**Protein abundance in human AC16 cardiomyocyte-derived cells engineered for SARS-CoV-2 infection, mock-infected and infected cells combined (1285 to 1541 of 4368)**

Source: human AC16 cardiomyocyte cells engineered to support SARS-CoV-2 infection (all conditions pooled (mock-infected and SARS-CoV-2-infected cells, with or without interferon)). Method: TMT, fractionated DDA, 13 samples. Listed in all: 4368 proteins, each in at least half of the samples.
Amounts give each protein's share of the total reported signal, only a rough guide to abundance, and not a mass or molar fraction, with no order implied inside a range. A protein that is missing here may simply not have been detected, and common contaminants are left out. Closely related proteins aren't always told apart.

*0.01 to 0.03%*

| symbol | protein |
| --- | --- |
| ABCF2 | ATP-binding cassette sub-family F member 2 |
| ACADM | Medium-chain specific acyl-CoA dehydrogenase, mitochondrial |
| ACOT9 | Acyl-coenzyme A thioesterase 9, mitochondrial |
| ACTR10 | Actin-related protein 10 |
| ADNP | Activity-dependent neuroprotector homeobox protein |
| AGFG1 | Arf-GAP domain and FG repeat-containing protein 1 |
| AGPS | Alkyldihydroxyacetonephosphate synthase, peroxisomal |
| AHCYL1/AHCYL2 | S-adenosylhomocysteine hydrolase-like protein 1 |
| AKR1A1 | Aldo-keto reductase family 1 member A1 |
| AKR7A2/AKR7L | Aflatoxin B1 aldehyde reductase member 2 |
| ALDH16A1 | Aldehyde dehydrogenase family 16 member A1 |
| ANXA4 | Annexin A4 |
| AP1B1 | AP-1 complex subunit beta-1 |
| APMAP | Adipocyte plasma membrane-associated protein |
| ARFIP1 | Arfaptin-1 |
| ARL3 | ADP-ribosylation factor-like protein 3 |
| ARMC1 | Armadillo repeat-containing protein 1 |
| ARPC1B | Actin-related protein 2/3 complex subunit 1B |
| ARPC5L | Actin-related protein 2/3 complex subunit 5-like protein |
| ATAD3B | ATPase family AAA domain-containing protein 3B |
| ATP5MG | ATP synthase F(0) complex subunit g, mitochondrial |
| ATP6V1A | V-type proton ATPase catalytic subunit A |
| ATP6V1E1 | V-type proton ATPase subunit E 1 |
| AURKA | Aurora kinase A |
| BAG6 | Large proline-rich protein BAG6 |
| BAIAP2 | BAR/IMD domain-containing adapter protein 2 |
| BLVRA | Biliverdin reductase A |
| BOLA2 | BolA-like protein 2 |
| BPNT1 | 3'(2'),5'-bisphosphate nucleotidase 1 |
| BRD4 | Bromodomain-containing protein 4 |
| BTF3L4 | Transcription factor BTF3 homolog 4 |
| BZW2 | eIF5-mimic protein 1 |
| C19orf53 | Leydig cell tumor 10 kDa protein homolog |
| CAP2 | Adenylyl cyclase-associated protein 2 |
| CAPN1 | Calpain-1 catalytic subunit |
| CBR3 | Carbonyl reductase [NADPH] 3 |
| CCAR1 | Cell division cycle and apoptosis regulator protein 1 |
| CCNB1 | G2/mitotic-specific cyclin-B1 |
| CDH2 | Cadherin-2 |
| CDK11B/CDK11A | Cyclin-dependent kinase 11B |
| CEP55 | Centrosomal protein of 55 kDa |
| CHCHD2/CHCHD2P9 | Coiled-coil-helix-coiled-coil-helix domain-containing protein 2 |
| CHMP1A | Charged multivesicular body protein 1a |
| CHMP2B | Charged multivesicular body protein 2b |
| CIRBP | Cold-inducible RNA-binding protein |
| CLASP1 | CLIP-associating protein 1 |
| CLUH | Clustered mitochondria protein homolog |
| CNN1 | Calponin-1 |
| COL6A2 | Collagen alpha-2(VI) chain |
| COPS2 | COP9 signalosome complex subunit 2 |
| CRIP2 | Cysteine-rich protein 2 |
| CTCF | Transcriptional repressor CTCF |
| CTSZ | Cathepsin Z |
| CYFIP1 | Cytoplasmic FMR1-interacting protein 1 |
| DDAH2 | Putative hydrolase DDAH2 |
| DDOST | Dolichyl-diphosphooligosaccharide--protein glycosyltransferase 48 kDa subunit |
| DDX50 | ATP-dependent RNA helicase DDX50 |
| DENR | Density-regulated protein |
| DFFA | DNA fragmentation factor subunit alpha |
| DHFR | Dihydrofolate reductase |
| DHX16 | Pre-mRNA-splicing factor ATP-dependent RNA helicase DHX16 |
| DNAJB6 | DnaJ homolog subfamily B member 6 |
| DNTTIP2 | Deoxynucleotidyltransferase terminal-interacting protein 2 |
| DRG1 | Developmentally-regulated GTP-binding protein 1 |
| EIF6 | Eukaryotic translation initiation factor 6 |
| EMC8 | ER membrane protein complex subunit 8 |
| EPS15L1 | Epidermal growth factor receptor substrate 15-like 1 |
| ERLIN1 | Erlin-1 |
| ERO1A | ERO1-like protein alpha |
| FABP5 | Fatty acid-binding protein 5 |
| FAHD2A/FAHD2B | Oxaloacetate tautomerase FAHD2A, mitochondrial |
| FAM3C | Protein FAM3C |
| FILIP1L | Filamin A-interacting protein 1-like |
| FKBP15 | FK506-binding protein 15 |
| FLOT1 | Flotillin-1 |
| FTSJ3 | pre-rRNA 2'-O-ribose RNA methyltransferase FTSJ3 |
| GAPVD1 | GTPase-activating protein and VPS9 domain-containing protein 1 |
| GAR1 | H/ACA ribonucleoprotein complex subunit 1 |
| GET3 | ATPase GET3 |
| GFM1 | Elongation factor G, mitochondrial |
| GIPC1 | PDZ domain-containing protein GIPC1 |
| GOLGA4 | Golgin subfamily A member 4 |
| GRB2 | Growth factor receptor-bound protein 2 |
| GREM1 | Gremlin-1 |
| GSR | Glutathione reductase, mitochondrial |
| GTF2F2 | General transcription factor IIF subunit 2 |
| H1-1 | Histone H1.1 |
| H1-4 | Histone H1.4 |
| H2AC14/H2AC12/H2AC18/… | Histone H2A type 1-J |
| HDAC2 | Histone deacetylase 2 |
| HMGA2 | High mobility group protein HMGI-C |
| HSPG2 | Basement membrane-specific heparan sulfate proteoglycan core protein |
| HTATSF1 | 17S U2 SnRNP complex component HTATSF1 |
| IDH3A | Isocitrate dehydrogenase [NAD] subunit alpha, mitochondrial |
| IKBIP | Inhibitor of nuclear factor kappa-B kinase-interacting protein |
| INA | Alpha-internexin |
| ITGA3 | Integrin alpha-3 |
| IWS1 | Protein IWS1 homolog |
| JPT1 | Jupiter microtubule associated homolog 1 |
| KDM3B | Lysine-specific demethylase 3B |
| KLC2 | Kinesin light chain 2 |
| LACTB2 | Endoribonuclease LACTB2 |
| LARP7 | La-related protein 7 |
| LEMD2 | LEM domain-containing protein 2 |
| LRPAP1 | Alpha-2-macroglobulin receptor-associated protein |
| LRRC40 | Leucine-rich repeat-containing protein 40 |
| LSM14B | Protein LSM14 homolog B |
| LUC7L3 | Luc7-like protein 3 |
| LZIC | Protein LZIC |
| M6PR | Cation-dependent mannose-6-phosphate receptor |
| MAGOHB/MAGOH | Protein mago nashi homolog 2 |
| MAP1S | Microtubule-associated protein 1S |
| MAPKAPK2 | MAP kinase-activated protein kinase 2 |
| MCMBP | Mini-chromosome maintenance complex-binding protein |
| MDC1 | Mediator of DNA damage checkpoint protein 1 |
| MOGS | Mannosyl-oligosaccharide glucosidase |
| MRI1 | Methylthioribose-1-phosphate isomerase |
| MRPL11 | Large ribosomal subunit protein uL11m |
| MRPL15 | Large ribosomal subunit protein uL15m |
| MRPS7 | Small ribosomal subunit protein uS7m |
| MRPS9 | Small ribosomal subunit protein uS9m |
| MSH2 | DNA mismatch repair protein Msh2 |
| MYH14 | Myosin-14 |
| NCAPG | Condensin complex subunit 3 |
| NCOA5 | Nuclear receptor coactivator 5 |
| NDC80 | Kinetochore protein NDC80 homolog |
| NDRG1 | Protein NDRG1 |
| NEB | Nebulin |
| NEDD8 | NEDD8 ubiquitin like modifier |
| NEXN | Nexilin |
| NIP7 | 60S ribosome subunit biogenesis protein NIP7 homolog |
| NIPSNAP1 | Protein NipSnap homolog 1 |
| NKRF | NF-kappa-B-repressing factor |
| NMT1 | Glycylpeptide N-tetradecanoyltransferase 1 |
| NOP14 | Nucleolar protein 14 |
| NOTCH2 | Neurogenic locus notch homolog protein 2 |
| NPTN | Neuroplastin |
| NRAS | GTPase NRas |
| NSA2 | Ribosome biogenesis protein NSA2 homolog |
| NUDCD1 | NudC domain-containing protein 1 |
| NUF2 | Kinetochore protein Nuf2 |
| NUMB | Protein numb homolog |
| NUP54 | Nucleoporin p54 |
| NUTF2 | Nuclear transport factor 2 |
| OPTN | Optineurin |
| OTUB1 | Ubiquitin thioesterase OTUB1 |
| PAF1 | RNA polymerase II-associated factor 1 homolog |
| PDHA1 | Pyruvate dehydrogenase E1 component subunit alpha, somatic form, mitochondrial |
| PDXDC1 | Pyridoxal-dependent decarboxylase domain-containing protein 1 |
| PEPD | Xaa-Pro dipeptidase |
| PEX19 | Peroxisomal biogenesis factor 19 |
| PFDN1 | Prefoldin subunit 1 |
| PFDN5 | Prefoldin subunit 5 |
| PFKM | ATP-dependent 6-phosphofructokinase, muscle type |
| PGAM5 | Serine/threonine-protein phosphatase PGAM5, mitochondrial |
| PGM2 | Phosphopentomutase |
| PITPNA | Phosphatidylinositol transfer protein alpha isoform |
| POFUT1 | GDP-fucose protein O-fucosyltransferase 1 |
| POLR2B | DNA-directed RNA polymerase II subunit RPB2 |
| PPA2 | Inorganic pyrophosphatase 2, mitochondrial |
| PPIL1 | Peptidyl-prolyl cis-trans isomerase-like 1 |
| PPIL3 | Peptidyl-prolyl cis-trans isomerase-like 3 |
| PPIL4 | Peptidyl-prolyl cis-trans isomerase-like 4 |
| PPP1R13L | RelA-associated inhibitor |
| PPP1R18 | Phostensin |
| PPP1R2 | Protein phosphatase inhibitor 2 |
| PPP2R5D | Serine/threonine-protein phosphatase 2A 56 kDa regulatory subunit delta isoform |
| PPP3R1 | Calcineurin subunit B type 1 |
| PRKAA1 | 5'-AMP-activated protein kinase catalytic subunit alpha-1 |
| PRKRA | Interferon-inducible double-stranded RNA-dependent protein kinase activator A |
| PRPF31 | U4/U6 small nuclear ribonucleoprotein Prp31 |
| PSMB2 | Proteasome subunit beta type-2 |
| PSMB3 | Proteasome subunit beta type-3 |
| PSMD5 | 26S proteasome non-ATPase regulatory subunit 5 |
| PSME2 | Proteasome activator complex subunit 2 |
| PTRHD1 | Putative peptidyl-tRNA hydrolase PTRHD1 |
| PURA | Transcriptional activator protein Pur-alpha |
| RAB1B | Ras-related protein Rab-1B |
| RAB3GAP1 | Rab3 GTPase-activating protein catalytic subunit |
| RABEP1 | Rab GTPase-binding effector protein 1 |
| RABL3 | Rab-like protein 3 |
| RAD21 | Double-strand-break repair protein rad21 homolog |
| RAPH1 | Ras-associated and pleckstrin homology domains-containing protein 1 |
| RBM17 | Splicing factor 45 |
| RBM26 | RNA-binding protein 26 |
| RBM3 | RNA-binding protein 3 |
| RBMS1 | RNA-binding motif, single-stranded-interacting protein 1 |
| RELA | Transcription factor p65 |
| RIF1 | Telomere-associated protein RIF1 |
| ROCK1 | Rho-associated protein kinase 1 |
| RPL7L1 | Ribosomal protein uL30-like |
| RPRD1B | Regulation of nuclear pre-mRNA domain-containing protein 1B |
| RRM2 | Ribonucleoside-diphosphate reductase subunit M2 |
| RTN4 | Reticulon-4 |
| SAMM50 | Sorting and assembly machinery component 50 homolog |
| SDF4 | 45 kDa calcium-binding protein |
| SEC16A | Protein transport protein Sec16A |
| SEC24D | Protein transport protein Sec24D |
| SEC63 | Translocation protein SEC63 homolog |
| SFSWAP | Splicing factor, suppressor of white-apricot homolog |
| SFXN3 | Sideroflexin-3 |
| SH3BP4 | SH3 domain-binding protein 4 |
| SH3KBP1 | SH3 domain-containing kinase-binding protein 1 |
| SLC25A24 | Mitochondrial adenyl nucleotide antiporter SLC25A24 |
| SLC25A6 | ADP/ATP translocase 3 |
| SLIRP | SRA stem-loop-interacting RNA-binding protein, mitochondrial |
| SLTM | SAFB-like transcription modulator |
| SMARCA4 | SWI/SNF-related matrix-associated actin-dependent regulator of chromatin subfamily A member 4 |
| SMARCC1 | SWI/SNF complex subunit SMARCC1 |
| SMU1 | WD40 repeat-containing protein SMU1 |
| SNRNP40 | U5 small nuclear ribonucleoprotein 40 kDa protein |
| SNW1 | SNW domain-containing protein 1 |
| SOD2 | Superoxide dismutase [Mn], mitochondrial |
| SORD | Sorbitol dehydrogenase |
| SPART | Spartin |
| SPCS2 | Signal peptidase complex subunit 2 |
| SQSTM1 | Sequestosome-1 |
| SRPRB | Signal recognition particle receptor subunit beta |
| SRSF5 | Serine/arginine-rich splicing factor 5 |
| STK10 | Serine/threonine-protein kinase 10 |
| STX12 | Syntaxin-12 |
| STX7 | Syntaxin-7 |
| STXBP3 | Syntaxin-binding protein 3 |
| SUCLG2 | Succinate--CoA ligase [GDP-forming] subunit beta, mitochondrial |
| SUPT5H | Transcription elongation factor SPT5 |
| SUPT6H | Transcription elongation factor SPT6 |
| TES | Testin |
| TFG | Protein TFG |
| TGM2 | Protein-glutamine gamma-glutamyltransferase 2 |
| THOC3 | THO complex subunit 3 |
| TIMM13 | Mitochondrial import inner membrane translocase subunit Tim13 |
| TIMM44 | Mitochondrial import inner membrane translocase subunit TIM44 |
| TMEM263 | Transmembrane protein 263 |
| TMX1 | Thioredoxin-related transmembrane protein 1 |
| TRIOBP | TRIO and F-actin-binding protein |
| TRMT10C | tRNA methyltransferase 10 homolog C |
| TSFM | Elongation factor Ts, mitochondrial |
| TTC4 | Tetratricopeptide repeat protein 4 |
| TUBB3 | Tubulin beta-3 chain |
| TXNDC17 | Thioredoxin domain-containing protein 17 |
| UBE2O | (E3-independent) E2 ubiquitin-conjugating enzyme |
| UBE2Z | Ubiquitin-conjugating enzyme E2 Z |
| UBQLN1 | Ubiquilin-1 |
| UBQLN2 | Ubiquilin-2 |
| UBXN1 | UBX domain-containing protein 1 |
| UCHL5 | Ubiquitin carboxyl-terminal hydrolase isozyme L5 |
| UROD | Uroporphyrinogen decarboxylase |
| USP10 | Ubiquitin carboxyl-terminal hydrolase 10 |
| UTP14A | U3 small nucleolar RNA-associated protein 14 homolog A |
| WDHD1 | WD repeat and HMG-box DNA-binding protein 1 |
| WDR44 | WD repeat-containing protein 44 |
| WDR5 | WD repeat-containing protein 5 |
| XPO5 | Exportin-5 |
| YLPM1 | YLP motif-containing protein 1 |
| YY1 | Transcriptional repressor protein YY1 |
| ZC3H11A | Zinc finger CCCH domain-containing protein 11A |
| ZC3H18 | Zinc finger CCCH domain-containing protein 18 |